Title: cheZ Protein phosphatase CheZ, Pseudomonas putida [Q88EW3]

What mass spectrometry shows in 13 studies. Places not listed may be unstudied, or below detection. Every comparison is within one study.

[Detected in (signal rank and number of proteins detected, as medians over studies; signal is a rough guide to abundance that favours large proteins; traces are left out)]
  cultured cells; #680 of 2000 (13 studies, middle half 590 to 810)

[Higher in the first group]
  Pseudomonas putida KT2440 CRISPRi strains engineered for isoprenol production | CRISPRi PP_0368+PP_0751+PP_0812 vs control strain | 2.1× (n=3)
  Pseudomonas putida KT2440 CRISPRi strains engineered for isoprenol production | CRISPRi PP_0368+PP_0751+PP_0813 vs control strain | 2.4× (n=3)
  Pseudomonas putida KT2440 CRISPRi strains engineered for isoprenol production | CRISPRi PP_0368+PP_0751+PP_4189 vs control strain | 2.1× (n=3)
  Pseudomonas putida KT2440 CRISPRi strains engineered for isoprenol production | CRISPRi PP_0751+PP_0814+PP_4189 vs control strain | 2.5× (n=3); this study has 2 more such comparisons

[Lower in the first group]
  engineered Pseudomonas putida KT2440 strain 2162 cells | fleQ deletion vs parent strain | quantified only in parent 2162 (n=4)
  Pseudomonas putida KT2440 strain HGL0496 cultured in M9 glucose medium | isoprenol vs no isoprenol | 1.7× (n=3)
  Pseudomonas putida KT2440 strain HGL0500 cultured in M9 glucose medium | isoprenol vs no isoprenol | 1.7× (n=3)
  Pseudomonas putida KT2440 strain HGL0638 cultured in M9 glucose medium | isoprenol vs no isoprenol | 1.5× (n=3)
  Pseudomonas putida KT2440 engineered strain 2595 | 48 h vs 8 h in tubes | 1.9× (n=3)
  Pseudomonas putida KT2440 CRISPRi strains engineered for isoprenol production | CRISPRi PP_0751+PP_4191 vs control strain | 2.6× (n=3)

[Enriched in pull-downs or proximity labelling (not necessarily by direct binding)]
  Pseudomonas putida KT2440 cells labeled in situ and enriched on streptavidin | PQQ2 probe vs native PQQ | 3.4× (n=4)
  Pseudomonas putida KT2440 cells labeled in situ and enriched on streptavidin | PQQ4 probe vs native PQQ | 2.5× (n=4)
  Pseudomonas putida KT2440 cells labeled in situ and enriched on streptavidin | PQQ6 probe vs native PQQ | 2.3× (n=4)